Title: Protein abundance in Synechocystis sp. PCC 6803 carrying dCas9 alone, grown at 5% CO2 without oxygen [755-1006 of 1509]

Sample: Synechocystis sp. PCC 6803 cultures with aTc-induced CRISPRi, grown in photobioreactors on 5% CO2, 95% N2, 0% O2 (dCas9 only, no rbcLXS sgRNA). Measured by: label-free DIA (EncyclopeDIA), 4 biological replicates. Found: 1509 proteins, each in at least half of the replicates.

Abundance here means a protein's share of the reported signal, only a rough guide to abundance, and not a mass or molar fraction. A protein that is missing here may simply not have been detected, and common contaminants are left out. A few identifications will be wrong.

symbol,accession,description,amount (ppm)
slr0112,Q55888,Slr0112 protein,65
slr1406,P73592,Slr1406 protein,65
sll0755,Q55624,Putative peroxiredoxin sll0755,65
P74174,P74174,,64
slr2018,P73238,Slr2018 protein,64
xthA,P74492,Exodeoxyribonuclease III,64
slr1958,P74094,Slr1958 protein,64
sll1618,P73733,Sll1618 protein,63
sll0142,P74461,Cation or drug efflux system protein,63
sll0546,Q55397,Uncharacterized protein sll0546,63
gpx1,P74250,Hydroperoxy fatty acid reductase gpx1,63
ccmP,Q55550,Carboxysome shell protein CcmP,62
rfbE,P72893,Perosamine synthetase,62
slr0333,Q55541,Slr0333 protein,62
mcpA,P73008,Methyl-accepting chemotaxis protein,62
kaiC3,P74503,Circadian clock protein KaiC3,62
slr0250,P72709,Slr0250 protein,62
slr8030,Q6ZE62,Slr8030 protein,61
slr1276,P74188,Slr1276 protein,61
sll0381,Q55744,Sll0381 protein,61
ppc,P74299,Phosphoenolpyruvate carboxylase,61
proA2,Q55167,Gamma-glutamyl phosphate reductase 2,61
hom,P52986,Homoserine dehydrogenase,61
slr0468,Q55165,Slr0468 protein,61
slr0909,Q55375,Slr0909 protein,61
gyrB,P77966,DNA gyrase subunit B,60
llaI.2,P72665,LlaI.2 protein,60
narB,P73448,Nitrate reductase,60
slr1624,P74339,Slr1624 protein,60
slr1103,P72747,Slr1103 protein,60
ycf39,P74429,Photosystem II assembly factor Ycf39,60
pilT,P74349,Twitching mobility protein,59
sll0400,Q55129,Uncharacterized protein sll0400,59
slr5126,Q6ZEK4,Uncharacterized protein,58
sll1064,P72631,Sll1064 protein,58
cpcT,P74371,Chromophore lyase CpcT/CpeT,58
sll1542,P74675,Sll1542 protein,58
sll1528,P74358,Sll1528 protein,57
bcp,P72697,thioredoxin-dependent peroxiredoxin,57
cbiH,P72862,Precorrin methylase,57
fabG,P73574,3-oxoacyl-[acyl-carrier-protein] reductase,57
sll1628,P73719,Sll1628 protein,57
sll5128,Q6ZEK2,Uncharacterized protein,56
gloB,P72933,Hydroxyacylglutathione hydrolase,56
pilM,P74186,Membrane protein,56
sll0577,P74725,Sll0577 protein,56
rpsN,P48944,Small ribosomal subunit protein uS14,56
slr1272,P74184,Slr1272 protein,56
slr1658,P74659,Slr1658 protein,55
sll1049,P72653,Sll1049 protein,55
trmFO,Q55692,Methylenetetrahydrofolate--tRNA-(uracil-5-)-methyltransferase TrmFO,55
hoxU,P74022,Hydrogenase subunit,55
thf1,P73956,Protein Thf1,54
slr0907,Q55374,Slr0907 protein,54
slr2131,P73998,Cation or drug efflux system protein,54
slr1800,P72814,Slr1800 protein,54
sll1459,P73440,Putative 5'-nucleotidase alr3139,54
slr0445,P74385,Slr0445 protein,54
putA,P74275,L-glutamate gamma-semialdehyde dehydrogenase,53
minE,Q55899,Putative cell division topological specificity factor,53
opcA,P73720,Putative OxPP cycle protein OpcA,53
crtE,P72683,dimethylallyltranstransferase,52
slr1909,P73104,NarL subfamily,52
sll5033,Q6ZEU7,Sll5033 protein,52
raf1,Q55875,RuBisCO accumulation factor 1,52
purU,Q55135,Formyltetrahydrofolate deformylase,52
sll0756,Q55623,Sll0756 protein,52
slr1648,P74370,Slr1648 protein,52
gspE,Q55155,General secretion pathway protein E,51
slr1763,P73040,Slr1763 protein,51
hoxY,P74021,Hydrogenase small subunit,51
hisF,P74106,Imidazole glycerol phosphate synthase subunit HisF,51
slr0699,Q55961,Slr0699 protein,51
ccaA,Q54735,Carbonic anhydrase,51
plsX,P73950,Phosphate acyltransferase,50
pyrD,P74782,Dihydroorotate dehydrogenase (quinone),50
nifS,Q55602,cysteine desulfurase,50
slr0912,Q55376,Slr0912 protein,50
livG,Q55614,High-affinity branched-chain amino acid transport ATP-binding protein,50
moeA,Q55368,Molybdopterin molybdenumtransferase,50
clpB2,P74361,Chaperone protein ClpB 2,50
sll1292,P73175,CheY subfamily,50
glmU,Q55504,Bifunctional protein GlmU,49
slr0416,Q55737,Slr0416 protein,49
cpcF,P72652,Phycocyanin alpha phycocyanobilin lyase CpcF,49
slr0650,Q55730,Slr0650 protein,49
sll1967,P73374,Uncharacterized RNA methyltransferase sll1967,49
slr0575,Q55403,Thylakoid membrane protein slr0575,49
purQ,Q55843,Phosphoribosylformylglycinamidine synthase subunit PurQ,48
slr6101,Q6YRQ3,Slr6101 protein,48
slr1287,P74202,Slr1287 protein,47
pyrB,P74163,Aspartate carbamoyltransferase catalytic subunit,47
slr0147,P74446,Slr0147 protein,47
sll1940,P73080,Sll1940 protein,47
ssr2781,P74669,Ssr2781 protein,47
slr7061,Q6ZED7,CRISPR-associated protein TM1812,47
pilJ,P73173,PilJ protein,47
adhA,P74721,Aldehyde reductase AdhA,47
sll1640,P73046,Sll1640 protein,46
slr0580,Q55407,Slr0580 protein,46
abfB,Q55841,Arabinofuranosidase,46
slr1353,P42350,Uncharacterized protein slr1353,45
tyrA,P73906,Prephenate dehydrogenase,45
ctaC,P74044,Cytochrome c oxidase subunit 2,45
slr1507,P73947,Slr1507 protein,45
slr1334,P74027,Slr1334 protein,45
slr1541,P73425,Slr1541 protein,45
slr0937,P74302,Slr0937 protein,44
ispH,Q55643,4-hydroxy-3-methylbut-2-enyl diphosphate reductase,44
sll1258,P74073,Sll1258 protein,44
slr1261,P73801,Uncharacterized protein slr1261,44
petJ,P46445,Cytochrome c6,44
slr0487,Q55178,Slr0487 protein,43
sll0208,Q55688,Aldehyde decarbonylase,43
slr1982,P74138,CheY subfamily,43
dnaN,P72856,Beta sliding clamp,43
murF,P45450,UDP-N-acetylmuramoyl-tripeptide--D-alanyl-D-alanine ligase,43
sll1054,P72646,Sll1054 protein,43
recA,P74737,Protein RecA,43
ycf23,P73066,Ycf23 protein,43
chlD,P72772,Magnesium-chelatase subunit ChlD,43
slr0680,P72944,Slr0680 protein,43
purE,Q55498,N5-carboxyaminoimidazole ribonucleotide mutase,42
btpA,P72966,Photosystem I biogenesis protein BtpA,42
ssl0511,P74803,Ssl0511 protein,42
sll1757,P73652,Sll1757 protein,42
sll0426,P74380,Sll0426 protein,42
epsB,P72877,Exopolysaccharide export protein,42
purN,Q55172,Phosphoribosylglycinamide formyltransferase,41
sfsA,P73664,Sugar fermentation stimulation protein homolog,41
kaiB3,Q55819,Circadian clock protein KaiB3,41
ssr3532,P73904,Ssr3532 protein,41
suhB,P74158,Inositol-1-monophosphatase,41
deoC,P73618,Deoxyribose-phosphate aldolase,41
trpC,Q55508,Indole-3-glycerol phosphate synthase,40
ndhI,P26525,NAD(P)H-quinone oxidoreductase subunit I,39
sll0412,Q55115,UPF0754 thylakoid membrane protein sll0412,39
sll1036,P72751,Sll1036 protein,39
slr0609,P74756,47 kD protein,39
ftsY,P73930,Signal recognition particle receptor FtsY,39
slr1926,P74478,Slr1926 protein,39
sll1734,P73393,Sll1734 protein,39
sll0188,Q55762,Sll0188 protein,39
slr0731,P72675,Slr0731 protein,39
queF,Q55978,NADPH-dependent 7-cyano-7-deazaguanine reductase,38
ssl0564,Q55540,Response regulator like protein,38
sll0563,P74749,Sll0563 protein,38
sll5059,Q6ZES1,histidine kinase,38
slr0842,Q55427,Slr0842 protein,38
gltA,Q59977,Citrate synthase,38
sll0167,Q55561,Sll0167 protein,38
sll1961,P73804,Sll1961 protein,38
sll0321,Q55639,Sll0321 protein,38
nnr,P74217,Bifunctional NAD(P)H-hydrate repair enzyme Nnr,38
slr0338,Q55548,Slr0338 protein,38
sll1773,P73623,"Putative quercetin 2,3-dioxygenase sll1773",37
ubiX,P72743,Flavin prenyltransferase UbiX,37
tyrS,P73141,Tyrosine--tRNA ligase,37
sll0497,Q55492,Sll0497 protein,37
ymxG,P74016,Processing protease,37
slr0602,P74748,Slr0602 protein,37
slr7073,Q6ZEC5,Slr7073 protein,37
txlA,P73920,Thiol:disulfide interchange protein TxlA homolog,37
phaC,P73390,Poly(3-hydroxyalkanoate) polymerase subunit PhaC,37
ilvG,P73913,Acetolactate synthase,37
panB,P52997,3-methyl-2-oxobutanoate hydroxymethyltransferase,37
slr0093,P50027,DnAJ-like protein slr0093,36
slr0651,P74560,Slr0651 protein,36
livF,P73650,High-affinity branched-chain amino acid transport ATP-binding protein BraG,36
trpG,Q55144,Anthranilate synthase component II,36
slr1949,P74511,Thylakoid membrane protein slr1949,36
sll1886,P74118,Sll1886 protein,36
slr1218,P73461,Slr1218 protein,35
sll0625,P74574,Sll0625 protein,35
slr1924,P74474,D-alanyl-D-alanine carboxypeptidase,35
hdrB,Q55771,Heterodisulfide reductase subunit B,35
phoA,P72715,Alkaline phosphatase,35
slr0039,Q55458,Uncharacterized protein slr0039,35
hemH,P54225,Ferrochelatase,35
fmt,Q55163,Methionyl-tRNA formyltransferase,34
leuA,P48576,2-isopropylmalate synthase,34
slr0992,P74516,Putative tRNA (cytidine(34)-2'-O)-methyltransferase,34
slr0596,P74740,Creatinine amidohydrolase,33
slr1236,P73483,Slr1236 protein,33
zam,Q46363,Acetazolamide conferring resistance protein zam,33
sll0470,Q55847,Sll0470 protein,33
slr1343,P74080,Slr1343 protein,33
sll0394,Q55735,Sll0394 protein,33
sll7086,Q6ZEB2,Uncharacterized protein,33
sll0860,P73586,Sll0860 protein,33
slr0878,P73559,Slr0878 protein,33
slr1470,P74154,Slr1470 protein,33
slr1702,P73200,Slr1702 protein,33
sll2002,P73680,Sll2002 protein,32
slr0074,Q55790,Iron-sulfur cluster assembly SufBD family protein slr0074,32
sll1424,P73944,Sll1424 protein,32
prs,Q55848,Ribose-phosphate pyrophosphokinase,32
slr0535,Q55477,Serine proteinase,32
sll1071,P73281,Sll1071 protein,32
nplT,P73757,Neopullulanase,32
slt,Q55476,Soluble lytic transglycosylase,32
chlM,Q55467,Magnesium-protoporphyrin O-methyltransferase,32
secE,P38382,Protein translocase subunit SecE,32
sll0446,P74682,Sll0446 protein,32
frp,P74103,Fluorescence recovery protein,31
chlH,P73020,magnesium chelatase,31
sll1080,P73267,Sll1080 protein,31
sll0936,P72861,Uncharacterized protein sll0936,31
sll6036,Q6YRW8,ParA family chromosome partitioning protein,31
slr2070,P73370,Slr2070 protein,31
argS,Q55486,Arginine--tRNA ligase,31
nhaS1,P73863,Low-affinity Na(+)/H(+) antiporter NhaS1,30
sll1233,P74011,Sll1233 protein,30
def,P73441,Peptide deformylase,30
ispE,P72663,4-diphosphocytidyl-2-C-methyl-D-erythritol kinase,30
ndhN,P74069,NAD(P)H-quinone oxidoreductase subunit N,30
icfA,Q55136,carbonic anhydrase,30
sll1456,P73445,Sll1456 protein,30
sll1568,P73219,Fibrillin,30
rpmI,P48959,Large ribosomal subunit protein bL35,29
slr1223,P73467,Epimerase family protein slr1223,29
slr1740,P73732,Extracellular solute-binding protein,29
pyrF,P73761,Orotidine 5'-phosphate decarboxylase,29
secY,P77964,Protein translocase subunit SecY,29
slr0734,P72682,Slr0734 protein,29
sll0596,Q55852,Sll0596 protein,28
slr0384,Q55598,Slr0384 protein,28
slr0398,P74428,Slr0398 protein,28
glcD,Q55124,Glycolate oxidase subunit GlcD,28
ssr1600,P74326,Ssr1600 protein,28
smpB,P74355,SsrA-binding protein,28
slr1042,P73006,CheY subfamily,28
sll0606,Q55723,Sll0606 protein,28
sll1550,P74655,Sll1550 protein,28
mgtE,P73368,Magnesium transporter MgtE,28
lpxC,P72988,UDP-3-O-acyl-N-acetylglucosamine deacetylase,28
sll0335,Q55587,Uncharacterized protein sll0335,27
sll0007,Q55678,Sll0007 protein,27
accC,Q55160,Biotin carboxylase,27
sll0162,Q55564,Sll0162 protein,27
sll1862,P74486,Sll1862 protein,27
sll1461,P73439,Sll1461 protein,27
coaBC,P73881,Coenzyme A biosynthesis bifunctional protein CoaBC,27
hlyB,P74176,HlyB family,27
murD,P73668,UDP-N-acetylmuramoylalanine--D-glutamate ligase,27
ssr2047,P73478,Ssr2047 protein,27
slr0151,P74450,Slr0151 protein,26
gcvT,P54261,Aminomethyltransferase,26
slr2105,P73934,Slr2105 protein,26
cobW,Q55822,CobW protein,26
sll5075,Q6ZEQ5,Sll5075 protein,26
sll1466,P73434,Sll1466 protein,26